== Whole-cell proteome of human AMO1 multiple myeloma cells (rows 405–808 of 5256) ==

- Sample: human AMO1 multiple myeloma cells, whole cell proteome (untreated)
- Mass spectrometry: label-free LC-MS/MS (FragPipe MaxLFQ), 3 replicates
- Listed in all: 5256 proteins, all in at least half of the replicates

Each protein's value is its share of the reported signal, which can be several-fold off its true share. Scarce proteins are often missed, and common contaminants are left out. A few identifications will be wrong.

405. LSM7 — 0.046%
406. NDUFS8 — 0.046%
407. PAICS — 0.046%
408. SARNP — 0.046%
409. COPE — 0.046%
410. ATP5F1C — 0.046%
411. RAC2 — 0.046%
412. SCARB2 — 0.046%
413. MTPN — 0.045%
414. GCSH — 0.045%
415. SND1 — 0.045%
416. OLA1 — 0.045%
417. USP14 — 0.045%
418. MYL12A — 0.045%
419. RPL22 — 0.045%
420. DKC1 — 0.045%
421. NOP58 — 0.045%
422. PGD — 0.044%
423. PSMA2 — 0.044%
424. TMPO — 0.044%
425. RRBP1 — 0.044%
426. TIMM44 — 0.044%
427. RPL21 — 0.044%
428. GSTM2 — 0.044%
429. UQCRC1 — 0.044%
430. RPL34 — 0.044%
431. ATP1B3 — 0.043%
432. CDV3 — 0.043%
433. HNRNPH3 — 0.043%
434. PDHA1 — 0.043%
435. SOD2 — 0.043%
436. UBE2N — 0.043%
437. HNRNPUL2 — 0.043%
438. FAM193A — 0.042%
439. IMMT — 0.042%
440. ACP1 — 0.042%
441. KHDRBS1 — 0.042%
442. UBE2V2 — 0.042%
443. TMED10 — 0.042%
444. PPIF — 0.042%
445. U2AF1 — 0.042%
446. NUP210 — 0.042%
447. BSG — 0.042%
448. SFXN1 — 0.042%
449. ATP5MG — 0.042%
450. SPCS2 — 0.042%
451. TRAP1 — 0.041%
452. NNT — 0.041%
453. HLA-C — 0.041%
454. DDX21 — 0.041%
455. SRP9 — 0.041%
456. EIF4H — 0.041%
457. RTRAF — 0.041%
458. HDGFL2 — 0.041%
459. AKR1B1 — 0.041%
460. NDUFV2 — 0.041%
461. RPL24 — 0.041%
462. GGH — 0.041%
463. EIF4EBP1 — 0.041%
464. SELPLG — 0.041%
465. CCT8 — 0.04%
466. G3BP1 — 0.04%
467. ACTB — 0.04%
468. RBM3 — 0.04%
469. PSMC3 — 0.04%
470. HM13 — 0.04%
471. CAND1 — 0.04%
472. PNN — 0.04%
473. ECI1 — 0.039%
474. PSMD1 — 0.039%
475. SF3B4 — 0.039%
476. CBR1 — 0.039%
477. EPRS1 — 0.039%
478. TBCA — 0.038%
479. SUCLG2 — 0.038%
480. CLPP — 0.038%
481. ATP5MK — 0.038%
482. MRPL12 — 0.038%
483. FAM162A — 0.038%
484. PSMA6 — 0.038%
485. ABHD11 — 0.038%
486. IRF4 — 0.038%
487. SDHA — 0.038%
488. STOML2 — 0.038%
489. KARS1 — 0.038%
490. LMNB1 — 0.037%
491. IARS1 — 0.037%
492. EIF3J — 0.037%
493. ALDH18A1 — 0.037%
494. M6PR — 0.037%
495. EIF2S3 — 0.037%
496. SCAMP1 — 0.037%
497. COPG1 — 0.037%
498. RPL18A — 0.037%
499. COX6A1 — 0.037%
500. NANS — 0.037%
501. COX5B — 0.037%
502. ARL8B — 0.037%
503. GFPT1 — 0.037%
504. NSUN2 — 0.037%
505. PARK7 — 0.037%
506. JCHAIN — 0.037%
507. NDUFA5 — 0.037%
508. IDH3A — 0.037%
509. PSMA4 — 0.037%
510. CD81 — 0.036%
511. RSL1D1 — 0.036%
512. EIF1AX — 0.036%
513. CMPK1 — 0.036%
514. H1-2 — 0.036%
515. DNAJB11 — 0.036%
516. ACAA2 — 0.036%
517. SNRPA1 — 0.036%
518. TAF15 — 0.036%
519. HCLS1 — 0.036%
520. PLP2 — 0.036%
521. EFTUD2 — 0.036%
522. MACROH2A1 — 0.036%
523. MTDH — 0.036%
524. MYCBP — 0.036%
525. CD63 — 0.036%
526. ST13 — 0.036%
527. PKD1L2 — 0.036%
528. PSMD12 — 0.036%
529. ETFB — 0.035%
530. FASN — 0.035%
531. GLDC — 0.035%
532. PDCD4 — 0.035%
533. FMNL1 — 0.035%
534. PDCD5 — 0.035%
535. SEC61B — 0.035%
536. TMED2 — 0.035%
537. PSMA7 — 0.035%
538. ICAM1 — 0.035%
539. RAB7A — 0.035%
540. HINT2 — 0.035%
541. DLST — 0.034%
542. CSTB — 0.034%
543. LUC7L2 — 0.034%
544. PSMD7 — 0.034%
545. TCOF1 — 0.034%
546. GRPEL1 — 0.034%
547. SF3B2 — 0.034%
548. PNP — 0.034%
549. IFI30 — 0.034%
550. SF3B3 — 0.034%
551. ERCC4 — 0.034%
552. SLIRP — 0.034%
553. HNRNPH2 — 0.034%
554. ATP5PB — 0.034%
555. PSMB4 — 0.034%
556. PCMT1 — 0.034%
557. PPA2 — 0.034%
558. ATP1A4 — 0.034%
559. COPB1 — 0.033%
560. ARPC3 — 0.033%
561. CALM1 — 0.033%
562. PARP1 — 0.033%
563. SFN — 0.033%
564. RAB1B — 0.033%
565. ACLY — 0.033%
566. MTHFD2 — 0.033%
567. RALY — 0.033%
568. RPS23 — 0.033%
569. TARDBP — 0.033%
570. ME2 — 0.033%
571. RUVBL2 — 0.033%
572. SEC11C — 0.033%
573. NDUFAF2 — 0.033%
574. SLC25A3 — 0.033%
575. NPEPPS — 0.033%
576. TOP1 — 0.033%
577. RPL32 — 0.033%
578. FAM3C — 0.033%
579. FDPS — 0.032%
580. RAD23B — 0.032%
581. OCIAD1 — 0.032%
582. PSME3 — 0.032%
583. BCAP31 — 0.032%
584. IPO5 — 0.032%
585. ACIN1 — 0.032%
586. MAPRE1 — 0.032%
587. EIF4E — 0.032%
588. RPL28 — 0.032%
589. NARS1 — 0.032%
590. DDRGK1 — 0.032%
591. SEPHS1 — 0.032%
592. SRM — 0.032%
593. PSMB1 — 0.032%
594. SMAD2 — 0.032%
595. DCTN2 — 0.032%
596. ELOC — 0.032%
597. NDUFA4 — 0.032%
598. DDX3X — 0.032%
599. SNRPB — 0.032%
600. MARCKS — 0.031%
601. CORO7 — 0.031%
602. PSMB3 — 0.031%
603. IMPDH2 — 0.031%
604. API5 — 0.031%
605. SF1 — 0.031%
606. PGRMC2 — 0.031%
607. NDUFB10 — 0.031%
608. UBAP2L — 0.031%
609. SRSF10 — 0.031%
610. RPS27 — 0.031%
611. GLUD1 — 0.031%
612. MCM7 — 0.031%
613. DDX1 — 0.031%
614. UQCRC2 — 0.031%
615. SDHB — 0.031%
616. GNAS — 0.031%
617. RPA3 — 0.031%
618. SARS1 — 0.031%
619. UQCRFS1 — 0.03%
620. UCHL3 — 0.03%
621. AHSA1 — 0.03%
622. THRAP3 — 0.03%
623. GNB1 — 0.03%
624. HEXB — 0.03%
625. CPSF6 — 0.03%
626. CDC37 — 0.03%
627. STX7 — 0.03%
628. GUSB — 0.03%
629. MYDGF — 0.03%
630. SF3B1 — 0.03%
631. GYG1 — 0.03%
632. CAP1 — 0.03%
633. BST2 — 0.03%
634. AIMP2 — 0.03%
635. CLTA — 0.03%
636. TOMM22 — 0.03%
637. VBP1 — 0.03%
638. CAPZA1 — 0.03%
639. FAM136A — 0.03%
640. MCM6 — 0.03%
641. RPL10 — 0.03%
642. HMGA1 — 0.03%
643. RPL36 — 0.03%
644. SPTBN1 — 0.03%
645. DAZAP1 — 0.029%
646. HSPH1 — 0.029%
647. PRKDC — 0.029%
648. CNN2 — 0.029%
649. BCKDHB — 0.029%
650. RPL30 — 0.029%
651. HYPK — 0.029%
652. IQGAP1 — 0.029%
653. CAPZA2 — 0.029%
654. UQCRB — 0.029%
655. BLMH — 0.029%
656. ATP5PO — 0.029%
657. MOGS — 0.029%
658. TLN1 — 0.029%
659. MAT2A — 0.029%
660. ABRACL — 0.029%
661. ATP1A1 — 0.029%
662. OGDH — 0.029%
663. LSM8 — 0.029%
664. DDX39B — 0.029%
665. NDUFA8 — 0.029%
666. FKBP2 — 0.029%
667. LUC7L3 — 0.028%
668. MCM3 — 0.028%
669. YBX3 — 0.028%
670. CHCHD3 — 0.028%
671. SEPTIN2 — 0.028%
672. PSMC2 — 0.028%
673. FDX1 — 0.028%
674. FEN1 — 0.028%
675. HNRNPA0 — 0.028%
676. RPL38 — 0.028%
677. PFKP — 0.028%
678. XPO1 — 0.028%
679. USP7 — 0.028%
680. DDX17 — 0.028%
681. PTPA — 0.028%
682. PSMD3 — 0.028%
683. OSBPL8 — 0.028%
684. GNB2 — 0.028%
685. NDUFS4 — 0.028%
686. SNRPD1 — 0.028%
687. TMED9 — 0.028%
688. ITGB1 — 0.027%
689. ARCN1 — 0.027%
690. PSMB10 — 0.027%
691. ELAVL1 — 0.027%
692. RPL35 — 0.027%
693. RNPS1 — 0.027%
694. PPP1CB — 0.027%
695. TFAM — 0.027%
696. CSE1L — 0.027%
697. UAP1 — 0.027%
698. PRMT1 — 0.027%
699. GLRX — 0.027%
700. GNG7 — 0.027%
701. EIF5B — 0.027%
702. PFKM — 0.027%
703. EIF3F — 0.027%
704. PFDN2 — 0.027%
705. STK26 — 0.026%
706. EIF2S2 — 0.026%
707. RAE1 — 0.026%
708. PYCR1 — 0.026%
709. RPS26 — 0.026%
710. DPYSL2 — 0.026%
711. SAE1 — 0.026%
712. ESYT1 — 0.026%
713. SEPTIN9 — 0.026%
714. STT3A — 0.026%
715. PSMC6 — 0.026%
716. KMT2C — 0.026%
717. SLC25A4 — 0.026%
718. CEP170 — 0.026%
719. SKP1 — 0.026%
720. GMEB2 — 0.026%
721. NDUFS1 — 0.026%
722. GART — 0.026%
723. RCSD1 — 0.026%
724. FIS1 — 0.026%
725. RECQL — 0.026%
726. DNAJC8 — 0.026%
727. EIF5 — 0.026%
728. ECHS1 — 0.026%
729. PINX1 — 0.026%
730. EIF2S1 — 0.025%
731. VDAC3 — 0.025%
732. CPOX — 0.025%
733. ADK — 0.025%
734. CBX5 — 0.025%
735. BCLAF1 — 0.025%
736. PSMC5 — 0.025%
737. PSMA1 — 0.025%
738. TRIM25 — 0.025%
739. SAP18 — 0.025%
740. TKFC — 0.025%
741. SCAMP3 — 0.025%
742. TOMM40 — 0.025%
743. EIF3A — 0.025%
744. PSMD2 — 0.025%
745. TACO1 — 0.025%
746. CLPX — 0.025%
747. EIF6 — 0.025%
748. RDX — 0.025%
749. ERP44 — 0.025%
750. NEDD8 — 0.025%
751. HIBCH — 0.025%
752. SRSF5 — 0.025%
753. CISD2 — 0.025%
754. RBM39 — 0.025%
755. MYG1 — 0.025%
756. UBA2 — 0.025%
757. CELF2 — 0.025%
758. SRSF11 — 0.025%
759. MCM5 — 0.025%
760. RAB11B — 0.025%
761. TCEA1 — 0.025%
762. LAMP1 — 0.024%
763. NUCB1 — 0.024%
764. GMFG — 0.024%
765. FARSB — 0.024%
766. DARS1 — 0.024%
767. NAMPT — 0.024%
768. CD47 — 0.024%
769. SEPTIN7 — 0.024%
770. PSMB8 — 0.024%
771. PSMD6 — 0.024%
772. CRKL — 0.024%
773. PSMD11 — 0.024%
774. RCN1 — 0.024%
775. NDUFA7 — 0.024%
776. PFDN6 — 0.024%
777. PCK2 — 0.024%
778. SF3A3 — 0.024%
779. IL16 — 0.024%
780. COX6B1 — 0.024%
781. NDUFB11 — 0.024%
782. COPA — 0.024%
783. TOP2B — 0.024%
784. MAGOHB — 0.024%
785. ACADM — 0.024%
786. SH3BGRL3 — 0.024%
787. PCNA — 0.024%
788. NUDT21 — 0.024%
789. GLG1 — 0.024%
790. DYNC1H1 — 0.024%
791. PFKL — 0.024%
792. PIN1 — 0.024%
793. RPA1 — 0.024%
794. ACSF3 — 0.024%
795. MARS1 — 0.024%
796. ALDH1L2 — 0.023%
797. EIF3M — 0.023%
798. BCAT2 — 0.023%
799. XPOT — 0.023%
800. MCCC2 — 0.023%
801. UBQLN1 — 0.023%
802. PTPRC — 0.023%
803. SRRT — 0.023%
804. UBE2I — 0.023%
805. FAH — 0.023%
806. PLGRKT — 0.023%
807. ACAD9 — 0.023%
808. ANXA11 — 0.023%